## ASIC1 Acid-sensing ion channel 1, Homo sapiens

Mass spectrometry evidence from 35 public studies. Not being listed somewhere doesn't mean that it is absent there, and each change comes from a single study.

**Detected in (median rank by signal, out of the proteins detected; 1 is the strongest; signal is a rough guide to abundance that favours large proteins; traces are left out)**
- iPSC-derived neurons: rank 2300 of 7500 (4 studies, 2000 to 2900)
- temporal cortex: rank 2100 of 4300 (1 study)
- iPSC-derived neuronal cells: rank 3300 of 7600 (1 study)
- prefrontal cortex: rank 4200 of 8500 (1 study)
- iPSC-derived astrocytes: rank 3300 of 5200 (1 study)
- induced neurons: rank 4200 of 7600 (3 studies, 2000 to 4500)
- HEK293 cells: rank 5000 of 9900 (2 studies, 3500 to 6500)
- iPSC-derived dopaminergic neurons: rank 5300 of 8800 (1 study)
- medulloblastoma: rank 5300 of 8200 (1 study)
- medulloblastoma tumor: rank 5400 of 8300 (1 study)
- iPSC-derived neural cells: rank 5400 of 8300 (1 study)
- D283 Med cells: rank 6500 of 9600 (1 study)

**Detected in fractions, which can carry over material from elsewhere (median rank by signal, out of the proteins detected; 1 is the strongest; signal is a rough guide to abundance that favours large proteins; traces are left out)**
- neuroblastoma xenograft, plasma membrane: rank 1200 of 4500 (1 study)

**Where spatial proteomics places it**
- plasma membrane: iNeurons

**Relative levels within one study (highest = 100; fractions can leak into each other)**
- T47D cells 100, MDA-MB-157 cells 89, HCC1419 cells 80, MCF7 cells 66, down to CAL-51 cells 43

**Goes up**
- 10-week cortical organoids differentiated from human induced pluripotent stem cells vs human induced pluripotent stem cells (UCLiOO017-A-1 line) | cortical organoids (IDMA medium) vs undifferentiated iPSCs | quantified only in IDMA organoid (n=3)
- 10-week cortical organoids differentiated from human induced pluripotent stem cells vs human induced pluripotent stem cells (UCLiOO017-A-1 line) | cortical organoids (BrainPhys medium) vs undifferentiated iPSCs | quantified only in BrainPhys organoid (n=3)
- human neural stem cells differentiated in culture for 14 days vs human neural stem cells in culture | 14 days of differentiation (PBS) vs undifferentiated | 2.6x (n=3)
- human hiPSC-derived Ngn2-induced neurons vs human hiPSCs | Ngn2-induced neurons (18 days) vs hiPSCs | 24x (n=2)
- H9 human embryonic stem cells differentiating into induced neurons by NGN2 induction | day 2 vs day 0 of neuronal differentiation | 2.1x (n=2)
- H9 human embryonic stem cells differentiating into induced neurons by NGN2 induction | day 4 vs day 0 of neuronal differentiation | 1.8x (n=2)
- H9 human embryonic stem cells differentiating into induced neurons by NGN2 induction | day 6 vs day 0 of neuronal differentiation | 4x (n=2)
- H9 human embryonic stem cells differentiating into induced neurons by NGN2 induction | day 8 vs day 0 of neuronal differentiation | 7.6x (n=2); this study has 2 more such comparisons
- human iPSC-derived cells carrying doxycycline-inducible NGN2, cultured feeder-free | day 7 of neuronal induction vs undifferentiated iPSCs | quantified only in Day 7 neurons (n=3)
- human iPSC-derived cells carrying doxycycline-inducible NGN2, cultured feeder-free | day 14 of neuronal induction vs undifferentiated iPSCs | quantified only in Day 14 neurons (n=3)
- human KOLF2.1J iPSCs differentiated into neurons in culture | day 3 of neuronal differentiation vs undifferentiated iPSCs | 29x (n=5)
- human KOLF2.1J iPSCs differentiated into neurons in culture | day 7 of neuronal differentiation vs undifferentiated iPSCs | 73x (n=5)
- human KOLF2.1J iPSCs differentiated into neurons in culture | day 10 of neuronal differentiation vs undifferentiated iPSCs | 48x (n=5)
- human KOLF2.1J iPSCs differentiated into neurons in culture | day 14 of neuronal differentiation vs undifferentiated iPSCs | 54x (n=5); this study has 2 more such comparisons
- human NGN3-inducible iPSC-derived neurons (NGN3m line) differentiated in culture | day 5 vs day 0 of doxycycline-induced NGN3 differentiation | quantified only in Day 5 (n=3)
- human NGN3-inducible iPSC-derived neurons (NGN3m line) differentiated in culture | day 5 vs day 3 of doxycycline-induced NGN3 differentiation | 10x (n=3)
- human ReNcell neural stem cells differentiated into neurons | day 3 vs day 0 of neuronal induction, 2D culture | 1.5x (n=2)
- human ReNcell neural stem cells differentiated into neurons | day 8 vs day 0 of neuronal induction, 2D culture | 1.6x (n=2)
- human ReNcell neural stem cells differentiated into neurons | day 18 vs day 0 of neuronal induction, 2D culture | 2x (n=2)
- human SH-SY5Y neuroblastoma cells | differentiated vs undifferentiated, wild type | quantified only in Diff WT (n=3)
- human U251 glioblastoma cells under continuous temozolomide treatment | temozolomide for 6 days vs untreated | 3.3x (n=5)
- human U251 glioblastoma cells under continuous temozolomide treatment | temozolomide for 13 days vs untreated | 1.8x (n=5)

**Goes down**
- human HCT-116 colon cancer cells | CB039 (24 h) vs DMSO | 2.2x (n=4)
- human HCT-116 colon cancer cells | CB093 (24 h) vs DMSO | 1.9x (n=4)
- human HEK293 wild-type cells | hypoxia (1% O2, 1 week) vs normoxia (21% O2) | quantified only in Normoxia (n=3)
- human HEK293T cells | chronic heat stress 39 °C for 4 days vs 37 °C, Hsp90α knockout | 4.9x (n=3)
- human HEK293T cells | miR-34a vs negative control siRNA | 1.4x (n=5)
- human HEK293T cells | abasic-modified miR-34a vs negative control siRNA | 1.4x (n=5)
- human HMC3 microglial cells | narciclasine (24 h) vs DMSO | quantified only in DMSO control (n=3)
- in vitro differentiated human SGBS adipocytes | rosiglitazone vs DMSO (4 days) | 2.6x (n=4)
- in vitro differentiated human SGBS adipocytes | 10 µM TBBPA vs DMSO (4 days) | quantified only in DMSO 4 days (n=4)
- in vitro differentiated human SGBS adipocytes | 10 µM TCBPA vs DMSO (4 days) | quantified only in DMSO 4 days (n=4)
- in vitro differentiated human SGBS adipocytes | 10 µM TBBPA vs DMSO (8 days) | quantified only in DMSO 8 days (n=4); this study has 2 more such comparisons
- human SH-SY5Y neuroblastoma cells | differentiation for 10 days vs undifferentiated, wild type | quantified only in WT undifferentiated (n=3)

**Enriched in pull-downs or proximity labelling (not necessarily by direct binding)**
- acyl-biotin exchange pull-downs from human HEK293T cells | with hydroxylamine vs without hydroxylamine | 5x (n=2)
- streptavidin pull-downs from ER membrane fractions of human HEK293T cells treated with oleic acid | TurboID-TMEM120A vs TurboID-NES | 7.9x (n=3)